== Pseudouridylate synthase TRUB1 (trub1), Danio rerio [B3DHG0] ==

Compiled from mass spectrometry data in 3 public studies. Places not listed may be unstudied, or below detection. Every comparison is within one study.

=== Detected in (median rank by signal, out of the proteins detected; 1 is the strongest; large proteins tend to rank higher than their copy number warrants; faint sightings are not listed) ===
embryo	#3300 of 7700 (1 study)
larva	#3200 of 6000 (1 study)
PAC2 cells	#4300 of 6400 (1 study)